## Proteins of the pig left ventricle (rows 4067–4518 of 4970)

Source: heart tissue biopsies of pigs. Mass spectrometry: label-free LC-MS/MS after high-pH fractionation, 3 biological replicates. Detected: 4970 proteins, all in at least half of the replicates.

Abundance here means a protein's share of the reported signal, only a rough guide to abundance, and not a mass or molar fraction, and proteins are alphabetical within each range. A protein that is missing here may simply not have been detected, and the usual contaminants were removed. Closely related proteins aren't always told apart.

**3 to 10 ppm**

| gene | protein name |
| --- | --- |
| ABCA6 | Uncharacterized protein |
| ABLIM2 | actin binding LIM protein family, member 2 |
| ADD2 | adducin 2 (beta) |
| ADPGK | ADP-dependent glucokinase |
| AGA | aspartylglucosaminidase |
| AMOTL2 | Uncharacterized protein |
| AMPD3 | adenosine monophosphate deaminase 3 |
| ANKHD1 | Sus scrofa ankyrin repeat and KH domain containing 1 (ANKHD1), mRNA. |
| AP3S2 | adaptor-related protein complex 3, sigma 2 subunit |
| ARG2 | arginase 2 |
| ARHGEF6 | Rac/Cdc42 guanine nucleotide exchange factor (GEF) 6 |
| AS-A | arylsulfatase A |
| ATP1A3 | ATPase, Na+/K+ transporting, alpha 3 polypeptide |
| ATP6V0D1 | ATPase, H+ transporting, lysosomal 38kDa, V0 subunit d1 |
| BAG1 | BCL2-associated athanogene |
| BST1 | bone marrow stromal cell antigen 1 |
| C5H12orf45 | chromosome 12 open reading frame 45 |
| CA5B | carbonic anhydrase VB, mitochondrial |
| CBL | Cbl proto-oncogene, E3 ubiquitin protein ligase |
| CD45 | Uncharacterized protein |
| CDK18 | cyclin-dependent kinase 18 |
| CDS2 | CDP-diacylglycerol synthase (phosphatidate cytidylyltransferase) 2 |
| CELF1 | CUGBP, Elav-like family member 1 |
| CHKB |  |
| CHL1 | cell adhesion molecule L1-like |
| CHM | choroideremia (Rab escort protein 1) |
| CLNS1A | chloride channel, nucleotide-sensitive, 1A |
| COL4A1 | collagen, type IV, alpha 1 |
| CPN1 | carboxypeptidase N, polypeptide 1 |
| CPSF2 | Uncharacterized protein |
| CRYZL1 | Sus scrofa crystallin, zeta (quinone reductase)-like 1 (CRYZL1), mRNA. |
| CTH | cystathionine gamma-lyase |
| CTTNBP2NL | CTTNBP2 N-terminal like |
| CUL4B | Uncharacterized protein |
| CXorf38 | chromosome X open reading frame 38 |
| DAB2IP | DAB2 interacting protein |
| DCP1A | decapping mRNA 1A |
| DDX20 | DEAD (Asp-Glu-Ala-Asp) box polypeptide 20 |
| DHX36 | Uncharacterized protein |
| DLG2 | discs, large homolog 2 (Drosophila) |
| DPCD | deleted in primary ciliary dyskinesia homolog (mouse) |
| DPF3 | Uncharacterized protein |
| DVL2 |  |
| EBNA1BP2 | EBNA1 binding protein 2 |
| EIF4EBP1 | eukaryotic translation initiation factor 4E binding protein 1 |
| EIF4ENIF1 | eukaryotic translation initiation factor 4E nuclear import factor 1 |
| ELP4 | elongator acetyltransferase complex subunit 4 |
| ENSSSCG00000000254 | tensin like C1 domain containing phosphatase (tensin 2) |
| ENSSSCG00000004206 | Uncharacterized protein |
| ENSSSCG00000005113 | protein phosphatase 2, regulatory subunit B, epsilon isoform |
| ENSSSCG00000006351 | Purkinje cell protein 4 like 1 |
| ENSSSCG00000007735 | RAB guanine nucleotide exchange factor (GEF) 1 |
| ENSSSCG00000008198 | ankyrin repeat domain 39 |
| ENSSSCG00000008231 | Uncharacterized protein |
| ENSSSCG00000010705 | glia maturation factor, gamma |
| ENSSSCG00000013908 | chromosome 19 open reading frame 60 |
| ENSSSCG00000015351 | transmembrane protein 106B |
| ENSSSCG00000016097 | Uncharacterized protein |
| ENSSSCG00000016783 | OTU deubiquitinase with linear linkage specificity |
| ENSSSCG00000016996 |  |
| ENSSSCG00000017468 | SWI/SNF related, matrix associated, actin dependent regulator of chromatin, subfamily e, member 1 |
| ENSSSCG00000020843 | MAP/microtubule affinity-regulating kinase 1 |
| ENSSSCG00000021201 | Uncharacterized protein |
| ENSSSCG00000021323 | Uncharacterized protein |
| ENSSSCG00000021469 | Uncharacterized protein |
| ENSSSCG00000021553 | catenin, beta like 1 |
| ENSSSCG00000021567 | Uncharacterized protein |
| ENSSSCG00000021621 | regulator of G-protein signaling 6 |
| ENSSSCG00000022487 | Uncharacterized protein |
| ENSSSCG00000024123 | cell division cycle 26 |
| ENSSSCG00000026340 | Uncharacterized protein |
| ENSSSCG00000026347 | Uncharacterized protein |
| ENSSSCG00000026540 | Uncharacterized protein |
| ENSSSCG00000027897 |  |
| ENSSSCG00000027912 | COMM domain containing 8 |
| ENSSSCG00000028074 | pumilio RNA-binding family member 1 |
| ENSSSCG00000028220 | Uncharacterized protein |
| ENSSSCG00000028272 | Uncharacterized protein |
| ENSSSCG00000028453 | Uncharacterized protein |
| ENSSSCG00000030197 | Uncharacterized protein |
| ENSSSCG00000030519 | Uncharacterized protein |
| ENSSSCG00000030600 | Uncharacterized protein |
| ENSSSCG00000030635 | Uncharacterized protein |
| ETV6 | ets variant 6 |
| FAR1 | Fatty acyl-CoA reductase 1 |
| GALNT7 | polypeptide N-acetylgalactosaminyltransferase 7 |
| GAS7 | growth arrest-specific 7 |
| GGPS1 | Uncharacterized protein |
| GIGYF2 |  |
| GNPAT | glyceronephosphate O-acyltransferase |
| GORASP1 | golgi reassembly stacking protein 1, 65kDa |
| GPRC5B | G protein-coupled receptor, class C, group 5, member B |
| HDAC10 | Uncharacterized protein |
| IFI44 | interferon-induced protein 44 |
| IFIT2 | interferon-induced protein with tetratricopeptide repeats 2 |
| IGSF1 | immunoglobulin superfamily, member 1 |
| IL1RAP | interleukin 1 receptor accessory protein |
| INPP5D | inositol polyphosphate-5-phosphatase, 145kDa |
| INTS3 | integrator complex subunit 3 |
| IRF2BP1 | interferon regulatory factor 2 binding protein 1 |
| ITIH5 | Uncharacterized protein |
| KIAA1217 |  |
| LEO1 | Leo1, Paf1/RNA polymerase II complex component, homolog (S. cerevisiae) |
| LGALS9 | Sus scrofa lectin, galactoside-binding, soluble, 9 (LGALS9), mRNA. |
| LRCH3 | leucine-rich repeats and calponin homology (CH) domain containing 3 |
| LYSMD1 | LysM, putative peptidoglycan-binding, domain containing 1 |
| MAGT1 | magnesium transporter 1 |
| MAN2C1 | mannosidase, alpha, class 2C, member 1 |
| MAPK8 |  |
| MCC | Uncharacterized protein |
| MCM2 | minichromosome maintenance complex component 2 |
| MCM3 | minichromosome maintenance complex component 3 |
| MFF |  |
| MGRN1 | Uncharacterized protein |
| MLST8 | MTOR associated protein, LST8 homolog (S. cerevisiae) |
| NAA25 | N(alpha)-acetyltransferase 25, NatB auxiliary subunit |
| NCBP2 |  |
| NEDD4L | neural precursor cell expressed, developmentally down-regulated 4-like, E3 ubiquitin protein ligase |
| NEK3 | NIMA-related kinase 3 |
| NEURL2 | neuralized E3 ubiquitin protein ligase 2 |
| NFYA | Uncharacterized protein |
| NGLY1 | N-glycanase 1 |
| NIFK |  |
| NUP188 | nucleoporin 188kDa |
| OVCA2 | Uncharacterized protein |
| PAK1 | p21 protein (Cdc42/Rac)-activated kinase 1 |
| PARD3 |  |
| PCMTD1 | protein-L-isoaspartate (D-aspartate) O-methyltransferase domain containing 1 |
| PET100 | PET100 homolog (S. cerevisiae) |
| PEX5 | peroxisomal biogenesis factor 5 |
| PGM2L1 | phosphoglucomutase 2-like 1 |
| PHACTR2 | Uncharacterized protein |
| PHKA2 | phosphorylase kinase, alpha 2 (liver) |
| PIP5K1A | phosphatidylinositol-4-phosphate 5-kinase, type I, alpha |
| PLCD3 | phospholipase C, delta 3 |
| PLPP7 | phosphatidic acid phosphatase type 2 domain containing 3 |
| PPCDC | phosphopantothenoylcysteine decarboxylase |
| PPIL2 | peptidylprolyl isomerase (cyclophilin)-like 2 |
| PPP1R9B | protein phosphatase 1, regulatory subunit 9B |
| QRICH1 | glutamine-rich 1 |
| QTRTD1 | Uncharacterized protein |
| RAPGEF1 | Rap guanine nucleotide exchange factor (GEF) 1 |
| RBM22 | RNA binding motif protein 22 |
| RBM33 | RNA binding motif protein 33 |
| REL | v-rel avian reticuloendotheliosis viral oncogene homolog |
| RHOG |  |
| RNASET2 | Uncharacterized protein |
| RPS6KB1 | Uncharacterized protein |
| RRP12 | ribosomal RNA processing 12 homolog (S. cerevisiae) |
| RRS1 | RRS1 ribosome biogenesis regulator homolog (S. cerevisiae) |
| SCO2 | SCO2 cytochrome c oxidase assembly protein |
| SDHAF3 | ACN9 homolog (S. cerevisiae) |
| SEC63 | SEC63 homolog (S. cerevisiae) |
| SERPINB10 | serpin peptidase inhibitor, clade B (ovalbumin), member 10 |
| SFXN1 | Sideroflexin-1 |
| SLC44A1 | solute carrier family 44 (choline transporter), member 1 |
| SLMAP | sarcolemma associated protein |
| SNTB1 | syntrophin, beta 1 (dystrophin-associated protein A1, 59kDa, basic component 1) |
| SSU72 | SSU72 RNA polymerase II CTD phosphatase homolog (S. cerevisiae) |
| STIM1 | stromal interaction molecule 1 |
| TBC1D1 |  |
| TBC1D24 |  |
| THOC2 | THO complex 2 |
| THSD7A | thrombospondin, type I, domain containing 7A |
| TM9SF4 | transmembrane 9 superfamily protein member 4 |
| TMA16 | translation machinery associated 16 homolog (S. cerevisiae) |
| TMF1 | TATA element modulatory factor 1 |
| TPRG1L | tumor protein p63 regulated 1-like |
| TRIM25 | tripartite motif containing 25 |
| TRIM65 | tripartite motif containing 65 |
| TUBGCP6 | tubulin, gamma complex associated protein 6 |
| UBE2G2 | ubiquitin-conjugating enzyme E2G 2 |
| UBE4B |  |
| UBR2 |  |
| URI1 | URI1, prefoldin-like chaperone |
| VAT1L | vesicle amine transport 1-like |
| VPS13A | vacuolar protein sorting 13 homolog A (S. cerevisiae) |
| WDR20 | WD repeat domain 20 |
| WTAP | Wilms tumor 1 associated protein |
| ZC3H11A | zinc finger CCCH-type containing 11A |
| ZFPL1 | zinc finger protein-like 1 |
| ZNF787 | zinc finger protein 787 |

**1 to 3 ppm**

| gene | name |
| --- | --- |
| ABCB1 | Uncharacterized protein |
| ACP2 | Uncharacterized protein |
| ADAM9 | Uncharacterized protein |
| ALG11 | ALG11, alpha-1,2-mannosyltransferase |
| ALPK2 | alpha-kinase 2 |
| APOD | Uncharacterized protein |
| ARFGEF2 | ADP-ribosylation factor guanine nucleotide-exchange factor 2 (brefeldin A-inhibited) |
| ARHGAP29 | Uncharacterized protein |
| ARHGAP4 | Rho GTPase activating protein 4 |
| ARHGEF40 | Rho guanine nucleotide exchange factor (GEF) 40 |
| ARL6IP4 | ADP-ribosylation factor-like 6 interacting protein 4 |
| ASAP2 | ArfGAP with SH3 domain, ankyrin repeat and PH domain 2 |
| ATP13A1 | ATPase type 13A1 |
| ATP6AP2 | Uncharacterized protein |
| ATXN1 | ataxin 1 |
| B3GAT3 | beta-1,3-glucuronyltransferase 3 |
| BID | BH3-interacting domain death agonist |
| BRIX1 | BRX1, biogenesis of ribosomes, homolog (S. cerevisiae) |
| C1orf21 | chromosome 1 open reading frame 21 |
| C2CD2 | C2 calcium-dependent domain containing 2 |
| C2CD2L | C2CD2-like |
| C6orf136 | chromosome 6 open reading frame 136 |
| CA14 | carbonic anhydrase XIV |
| CADM3 | cell adhesion molecule 3 |
| CALCRL | Sus scrofa calcitonin receptor-like (CALCRL), mRNA. |
| CASP1 | caspase 1, apoptosis-related cysteine peptidase |
| CCDC127 | Coiled-coil domain-containing protein 127 |
| CCK | Cholecystokinin |
| CD248 | CD248 molecule, endosialin |
| CD99L2 | CD99 molecule-like 2 |
| CDKN2C | cyclin-dependent kinase inhibitor 2C (p18, inhibits CDK4) |
| CDR2L | cerebellar degeneration-related protein 2-like |
| CLIP2 | CAP-GLY domain containing linker protein 2 |
| CNOT2 | CCR4-NOT transcription complex, subunit 2 |
| CNOT9 | RCD1 required for cell differentiation1 homolog (S. pombe) |
| COG7 | component of oligomeric golgi complex 7 |
| CPEB3 | cytoplasmic polyadenylation element binding protein 3 |
| CPT1A | carnitine palmitoyltransferase 1A (liver) |
| DBH | dopamine beta-hydroxylase (dopamine beta-monooxygenase) |
| DDX50 | DEAD (Asp-Glu-Ala-Asp) box polypeptide 50 |
| DICER1 | dicer 1, ribonuclease type III |
| DPF2 | D4, zinc and double PHD fingers family 2 |
| DTX3L | deltex 3 like, E3 ubiquitin ligase |
| ELMSAN1 | Uncharacterized protein |
| EMC3 | ER membrane protein complex subunit 3 |
| ENSSSCG00000000921 | Uncharacterized protein |
| ENSSSCG00000001005 | proteasome (prosome, macropain) assembly chaperone 4 |
| ENSSSCG00000002823 | guanine nucleotide binding protein (G protein), alpha activating activity polypeptide O |
| ENSSSCG00000002875 | programmed cell death 2-like |
| ENSSSCG00000003681 | twisted gastrulation BMP signaling modulator 1 |
| ENSSSCG00000003727 | trafficking protein particle complex 8 |
| ENSSSCG00000005574 | Uncharacterized protein |
| ENSSSCG00000006993 | Uncharacterized protein |
| ENSSSCG00000007251 | COMM domain containing 7 |
| ENSSSCG00000007688 | Uncharacterized protein |
| ENSSSCG00000008422 | Uncharacterized protein |
| ENSSSCG00000009052 | Uncharacterized protein |
| ENSSSCG00000009069 | chromosome 4 open reading frame 33 |
| ENSSSCG00000009772 | transmembrane emp24 domain trafficking protein 2 |
| ENSSSCG00000011165 | Uncharacterized protein |
| ENSSSCG00000011558 | jagunal homolog 1 (Drosophila) |
| ENSSSCG00000011924 | GTP-binding protein 8 (putative) |
| ENSSSCG00000014060 |  |
| ENSSSCG00000016106 | Uncharacterized protein |
| ENSSSCG00000016953 | erbb2 interacting protein |
| ENSSSCG00000017837 | RAP1 GTPase activating protein 2 |
| ENSSSCG00000020763 |  |
| ENSSSCG00000020790 | myeloma overexpressed 2 |
| ENSSSCG00000020907 | Uncharacterized protein |
| ENSSSCG00000020935 | protein tyrosine phosphatase-like (proline instead of catalytic arginine), member b |
| ENSSSCG00000021013 | Uncharacterized protein |
| ENSSSCG00000021095 | Uncharacterized protein |
| ENSSSCG00000021269 |  |
| ENSSSCG00000021656 | kalirin, RhoGEF kinase |
| ENSSSCG00000023083 | Uncharacterized protein |
| ENSSSCG00000023835 | Uncharacterized protein |
| ENSSSCG00000024664 | Uncharacterized protein |
| ENSSSCG00000024928 |  |
| ENSSSCG00000024952 | Uncharacterized protein |
| ENSSSCG00000025165 | Uncharacterized protein |
| ENSSSCG00000025591 |  |
| ENSSSCG00000025626 | Uncharacterized protein |
| ENSSSCG00000025800 | Uncharacterized protein |
| ENSSSCG00000026443 | Uncharacterized protein |
| ENSSSCG00000026810 |  |
| ENSSSCG00000026893 | Uncharacterized protein |
| ENSSSCG00000027209 | Uncharacterized protein |
| ENSSSCG00000027352 | Uncharacterized protein |
| ENSSSCG00000027552 | Uncharacterized protein |
| ENSSSCG00000027580 |  |
| ENSSSCG00000027905 |  |
| ENSSSCG00000028357 | Uncharacterized protein |
| ENSSSCG00000028703 | cyclin T1 |
| ENSSSCG00000028900 |  |
| ENSSSCG00000029075 | Uncharacterized protein |
| ENSSSCG00000029089 | Uncharacterized protein |
| ENSSSCG00000029301 | transcription elongation factor A (SII), 3 |
| ENSSSCG00000029577 | NOP16 nucleolar protein |
| ENSSSCG00000029729 | Uncharacterized protein |
| ENSSSCG00000029792 | Uncharacterized protein |
| ENSSSCG00000029947 | Uncharacterized protein |
| ENSSSCG00000030357 | Uncharacterized protein |
| ENSSSCG00000030439 | Peptidyl-prolyl cis-trans isomerase |
| ENSSSCG00000030455 | Uncharacterized protein |
| ENSSSCG00000030621 | Uncharacterized protein |
| EP400 | E1A binding protein p400 |
| EPM2AIP1 | EPM2A (laforin) interacting protein 1 |
| ERAL1 |  |
| ERBB2 | v-erb-b2 avian erythroblastic leukemia viral oncogene homolog 2 |
| ERLIN1 | Sus scrofa ER lipid raft associated 1 (ERLIN1), mRNA. |
| EVL | Enah/Vasp-like |
| EXOSC1 | exosome component 1 |
| EXOSC9 | exosome component 9 |
| FAM120B | Uncharacterized protein |
| FAM32A | family with sequence similarity 32, member A |
| FGD5 | FYVE, RhoGEF and PH domain containing 5 |
| FGFR1OP2 | FGFR1 oncogene partner 2 |
| FMNL3 | Uncharacterized protein |
| FNDC3A |  |
| GABARAPL1 | Sus scrofa GABA(A) receptor-associated protein like 1 (GABARAPL1), mRNA. |
| GATA6 | Sus scrofa transcription factor GATA-6 (GATA-6), mRNA. |
| GLTP | glycolipid transfer protein |
| GPAT4 | Sus scrofa 1-acylglycerol-3-phosphate O-acyltransferase 6 (lysophosphatidic acid acyltransferase, zeta) (AGPAT6), mRNA. |
| GRN | Sus scrofa granulin (GRN), mRNA. |
| GSTT1 |  |
| GUCY1A2 | guanylate cyclase 1, soluble, alpha 2 |
| HABP2 | hyaluronan-binding protein 2 |
| HACD3 | protein tyrosine phosphatase-like A domain containing 1 |
| HAT1 | histone acetyltransferase 1 |
| HIC1 |  |
| HSF1 | heat shock transcription factor 1 |
| HSPA13 | heat shock protein 70kDa family, member 13 |
| ICA1 | Uncharacterized protein |
| IQSEC1 | IQ motif and Sec7 domain 1 |
| IRAK4 | Sus scrofa interleukin-1 receptor-associated kinase 4 (IRAK4), mRNA. |
| ITM2B | integral membrane protein 2B |
| JAM3 | junctional adhesion molecule 3 |
| JCAD |  |
| KBTBD11 | kelch repeat and BTB (POZ) domain containing 11 |
| KCMF1 | potassium channel modulatory factor 1 |
| KLHDC4 | kelch domain containing 4 |
| LIX1L | Lix1 homolog (chicken) like |
| LRCH4 | leucine-rich repeats and calponin homology (CH) domain containing 4 |
| LRP12 | low density lipoprotein receptor-related protein 12 |
| LSM14B | LSM14B, SCD6 homolog B (S. cerevisiae) |
| LYVE1 | lymphatic vessel endothelial hyaluronan receptor 1 |
| LZTS1 | Uncharacterized protein |
| MALT1 | mucosa associated lymphoid tissue lymphoma translocation gene 1 |
| MARF1 |  |
| MASP1 | Sus scrofa mannan-binding lectin serine peptidase 1 (C4/C2 activating component of Ra-reactive factor) (MASP1), mRNA. |
| MCMBP | minichromosome maintenance complex binding protein |
| MCUR1 | mitochondrial calcium uniporter regulator 1 |
| ME1 | malic enzyme 1, NADP(+)-dependent, cytosolic |
| MED1 | mediator complex subunit 1 |
| MGP | Sus scrofa matrix Gla protein (MGP), mRNA. |
| MIB1 | E3 ubiquitin-protein ligase MIB1 |
| MICU1 | mitochondrial calcium uptake 1 |
| MID1 | midline 1 |
| MLF2 | Uncharacterized protein |
| MPP5 | membrane protein, palmitoylated 5 (MAGUK p55 subfamily member 5) |
| MPPED2 | metallophosphoesterase domain containing 2 |
| MPZL1 | myelin protein zero-like 1 |
| MTFMT | mitochondrial methionyl-tRNA formyltransferase |
| MTUS2 | Uncharacterized protein |
| MVK | mevalonate kinase |
| MYCBP2 | MYC binding protein 2, E3 ubiquitin protein ligase |
| MYO9B | Uncharacterized protein |
| NAGLU | N-acetylglucosaminidase, alpha |
| NCBP1 |  |
| NCBP3 | chromosome 17 open reading frame 85 |
| NCK2 | Sus scrofa NCK adaptor protein 2 (NCK2), mRNA. |
| NCOR1 | Uncharacterized protein |
| NCSTN | nicastrin |
| NDC1 | NDC1 transmembrane nucleoporin |
| NECAP1 | NECAP endocytosis associated 1 |
| NELFE | negative elongation factor complex member E |
| NEMF | nuclear export mediator factor |
| NOS3 | nitric oxide synthase 3 (endothelial cell) |
| NPC2 | NPC intracellular cholesterol transporter 2 |
| NRP2 | Uncharacterized protein |
| NUDT13 | nudix (nucleoside diphosphate linked moiety X)-type motif 13 |
| OCRL | oculocerebrorenal syndrome of Lowe |
| OGFRL1 | opioid growth factor receptor-like 1 |
| OLR1 | oxidized low density lipoprotein (lectin-like) receptor 1 |
| OSGEPL1 | O-sialoglycoprotein endopeptidase-like 1 |
| P3H3 | leprecan-like 2 |
| PAAF1 | proteasomal ATPase-associated factor 1 |
| PAX9 | solute carrier family 25 (mitochondrial oxoadipate carrier), member 21 |
| PCM1 | Uncharacterized protein |
| PDPK1 | 3-phosphoinositide dependent protein kinase 1 |
| PDZD2 |  |
| PHC2 | polyhomeotic homolog 2 (Drosophila) |
| PHYKPL | 5-phosphohydroxy-L-lysine phospho-lyase |
| PI16 | peptidase inhibitor 16 |
| PIK3C3 | phosphatidylinositol 3-kinase, catalytic subunit type 3 |
| PIK3R4 | Uncharacterized protein |
| PLD3 | phospholipase D family, member 3 |
| PLEK | Pleckstrin |
| PLEKHA6 | pleckstrin homology domain containing, family A member 6 |
| PPP1R10 | Serine/threonine-protein phosphatase 1 regulatory subunit 10 |
| PPWD1 | Sus scrofa peptidylprolyl isomerase domain and WD repeat containing 1 (PPWD1), mRNA. |
| PRCC | papillary renal cell carcinoma (translocation-associated) |
| PRKCE | protein kinase C, epsilon |
| PRKN | Sus scrofa parkinson protein 2, E3 ubiquitin protein ligase (parkin) (PARK2), mRNA. |
| PROCR | protein C receptor, endothelial |
| PRPH | peripherin |
| PTCD2 | pentatricopeptide repeat domain 2 |
| PTPN2 | protein tyrosine phosphatase, non-receptor type 2 |
| PWP1 | PWP1 homolog (S. cerevisiae) |
| PXK | PX domain containing serine/threonine kinase |
| RAB32 | RAB32, member RAS oncogene family |
| RABL6 | RAB, member RAS oncogene family-like 6 |
| RALGAPA1 | Ral GTPase-activating protein subunit alpha-1 |
| RARS2 | Uncharacterized protein |
| RASA3 | RAS p21 protein activator 3 |
| RBKS | ribokinase |
| RBM34 | RNA binding motif protein 34 |
| RECQL | RecQ helicase-like |
| RER1 | Uncharacterized protein |
| RGL2 | ral guanine nucleotide dissociation stimulator-like 2 |
| RMND1 | required for meiotic nuclear division 1 homolog (S. cerevisiae) |
| RNF185 | ring finger protein 185 |
| RP2 | retinitis pigmentosa 2 (X-linked recessive) |
| RPRD1A | regulation of nuclear pre-mRNA domain containing 1A |
| RSRC2 | arginine/serine-rich coiled-coil 2 |
| RUFY3 | RUN and FYVE domain containing 3 |
| SAA4 |  |
| SEL1L | sel-1 suppressor of lin-12-like (C. elegans) |
| SERPINA6 | Sus scrofa serpin peptidase inhibitor, clade A (alpha-1 antiproteinase, antitrypsin), member 6 (SERPINA6), mRNA. |
| SF3B3 | Uncharacterized protein |
| SLC25A22 | solute carrier family 25 (mitochondrial carrier: glutamate), member 22 |
| SLC3A2 | Uncharacterized protein |
| SMG9 | SMG9 nonsense mediated mRNA decay factor |
| SNX17 | sorting nexin 17 |
| SP1 | Sp1 transcription factor |
| SPAST |  |
| SPP2 | Uncharacterized protein |
| SPTA1 | spectrin, alpha, erythrocytic 1 |
| SSH3 | slingshot protein phosphatase 3 |
| SSSCA1 | Uncharacterized protein |
| STK10 | Uncharacterized protein |
| STX16 | Sus scrofa syntaxin 16 (STX16), mRNA. |
| STX2 | syntaxin 2 |
| STX6 | syntaxin 6 |
| SULT1C4 | sulfotransferase family, cytosolic, 1C, member 4 |
| SUMF2 | sulfatase modifying factor 2 |
| TAF10 | TAF10 RNA polymerase II, TATA box binding protein (TBP)-associated factor, 30kDa |
| TAF4 | TAF4 RNA polymerase II, TATA box binding protein (TBP)-associated factor, 135kDa |
| THOC1 | THO complex 1 |
| TMEM205 | transmembrane protein 205 |
| TMEM245 | transmembrane protein 245 |
| TMEM38B | transmembrane protein 38B |
| TMEM41B | Uncharacterized protein |
| TRABD | TraB domain containing |
| TRAPPC2L | trafficking protein particle complex 2-like |
| TRIM3 | tripartite motif containing 3 |
| TRMT1L | tRNA methyltransferase 1 homolog (S. cerevisiae)-like |
| TXNDC15 | thioredoxin domain containing 15 |
| UNK | unkempt family zinc finger |
| USP4 | ubiquitin specific peptidase 4 (proto-oncogene) |
| VPS18 | vacuolar protein sorting 18 homolog (S. cerevisiae) |
| VPS51 | vacuolar protein sorting 51 homolog (S. cerevisiae) |
| VRK1 | vaccinia related kinase 1 |
| WDR13 | WD repeat domain 13 |
| WDR45B | Sus scrofa WDR45-like (WDR45L), mRNA. |
| WDR73 | WD repeat domain 73 |
| WIPI1 | Sus scrofa WD repeat domain, phosphoinositide interacting 1 (WIPI1), mRNA. |
| XAB2 | XPA binding protein 2 |
| ZCCHC8 |  |
| ZFX | Zinc finger X-chromosomal protein |